## Eukaryotic translation initiation factor 3 subunit J-B (Eif3j2) in Mus musculus [Q66JS6]

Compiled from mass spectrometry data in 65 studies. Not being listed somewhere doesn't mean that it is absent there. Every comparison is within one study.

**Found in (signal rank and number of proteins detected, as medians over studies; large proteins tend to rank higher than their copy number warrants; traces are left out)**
reticulocytes — #110 of 2000 (1 study)
lens fiber cells — #260 of 2300 (1 study)
lens — #310 of 3200 (1 study)
KPK cells — #350 of 3700 (1 study)
pancreatic cancer organoids — #460 of 5100 (1 study)
CLU177 cells — #440 of 4100 (1 study)
KP-1 cells — #420 of 3600 (1 study)
neuroblastoma tumor — #770 of 8200 (2 studies, 720 to 820)
Hoxb8-FL cells — #470 of 2600 (1 study)
Renca cells — #310 of 920 (1 study)
cortical GFP-negative cells — #720 of 4700 (1 study)
1-cell embryo — #550 of 2500 (1 study)
ML-1 cells — #930 of 7000 (1 study)
submandibular gland — #700 of 3900 (1 study)
embryonic stem cells — #820 of 4900 (8 studies, middle half 780 to 1300)
posterior presomitic mesoderm — #1000 of 7400 (1 study)
somites — #1000 of 7500 (1 study)
anterior presomitic mesoderm — #1000 of 7500 (1 study)
muscle — #750 of 3500 (2 studies, 560 to 950)
extensor digitorum longus muscle — #530 of 1600 (1 study)
flexor digitorum brevis muscle — #540 of 1700 (1 study)
sublingual gland — #830 of 3900 (1 study)
NIH-3T3 cells — #950 of 5000 (4 studies, 500 to 1800)
oocytes — #940 of 4700 (2 studies, 380 to 1500)
full-grown oocytes — #660 of 2200 (1 study)
Th17 cells — #960 of 4600 (2 studies, 690 to 1200)
4-cell embryo — #680 of 2000 (1 study)
B16-F10 cells — #1300 of 7400 (1 study)
thalamus — #1400 of 8800 (1 study)
neocortex — #1100 of 5100 (1 study)
embryo head — #1300 of 7400 (1 study)
T-cell blasts — #1000 of 4100 (1 study)
blood basophils — #980 of 3700 (1 study)
2-cell embryo — #810 of 2200 (1 study)
8-cell embryo — #840 of 2400 (1 study)
AML12 cells — #1100 of 4100 (1 study)
superior mesenteric artery — #910 of 2400 (1 study)
granulosa cells — #1100 of 3200 (1 study)
hippocampal graft (Homo sapiens with Mus musculus) — #1800 of 7600 (1 study)
olfactory bulb — #1100 of 2800 (1 study)
3T3-L1 adipocytes — #1000 of 2200 (1 study)
colon — #1200 of 3000 (4 studies, 920 to 1500)
colon epithelium (Mus musculus with Citrobacter rodentium) — #2000 of 6300 (1 study)
colon epithelial cells — #2200 of 6800 (3 studies, 2200 to 2800)
B cells — #2500 of 7000 (2 studies, 1500 to 3400)
cultured hippocampal neurons — #2200 of 4400 (1 study)
ovary — #2600 of 5900 (1 study)
mammary xenograft tumor (Homo sapiens with Mus musculus) — #4800 of 8100 (1 study)

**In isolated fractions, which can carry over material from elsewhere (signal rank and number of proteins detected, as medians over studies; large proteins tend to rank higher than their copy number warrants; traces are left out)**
embryonic stem cells, nucleus — #770 of 6700 (1 study)
liver, cytoplasm — #850 of 6600 (1 study)
gastrocnemius muscle, soluble fraction — #780 of 4300 (1 study)
MH-S cells, extracellular vesicles — #940 of 4300 (1 study)

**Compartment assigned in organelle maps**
cytosol — RAW264.7 cells

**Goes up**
high-fat diet vs normal chow diet — aorta arch of adult male Ldlr-/- mice — 2.2x (n=5)
activated vs naive — primary B cells from mouse lymph nodes — 4.2x (n=3)
LPS and IL-4 (24 h) vs naive — CD19+ B cells sorted from lymph nodes of adult C57BL/6 mice — 3x (n=3)
anti-CD40 (40 h) vs naive — B cells purified from lymph nodes of adult C57BL/6 mice — 2.2x (n=3)
anti-CD40 + IL-4 (40 h) vs naive — B cells purified from lymph nodes of adult C57BL/6 mice — 2.6x (n=3)
anti-IgM (40 h) vs naive — B cells purified from lymph nodes of adult C57BL/6 mice — 3.3x (n=3)
anti-IgM + anti-CD40 (40 h) vs naive — B cells purified from lymph nodes of adult C57BL/6 mice — 3.1x (n=3); this study has 2 more such comparisons
wild-type Citrobacter rodentium infection vs uninfected — intestinal epithelial cells isolated from the colon of mice — 1.3x (n=2)

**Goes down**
CRM12 C. rodentium-attached cells (6 dpi) vs uninfected — EpCAM+ colonic epithelial cells sorted from distal colon of C57BL/6 mice — 1.4x (n=3)
smooth muscle-specific LRP1 knockout vs wild type — superior mesenteric artery of 14-week-old mice — 1.5x (n=4)

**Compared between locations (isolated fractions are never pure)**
outer nuclear layer vs photoreceptor segments, in control mice — Mus musculus — 1.7x lower (n=6)
TIS vs parental cell lysate — Mus musculus T-cell blasts — 4.6x lower (n=3)
exosomes vs parental cell lysate — Mus musculus T-cell blasts — 2.7x lower (n=3)
TIS vs parental cell lysate — Mus musculus T-cell blasts — 3.9x lower (n=3)
exosomes vs parental cell lysate — Mus musculus T-cell blasts — 2x lower (n=3)

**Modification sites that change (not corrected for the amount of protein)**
S16 phosphorylation (Q66JS6): 4OHT induction of cRAF-ErT2 (2 h) vs non-induced, both with DMSO — Erk1-knockout, Erk2-null mouse embryonic stem cells expressing analogue-sensitive Erk2 Q103A and inducible cRAF-ErT2 — 1.3x lower (n=3)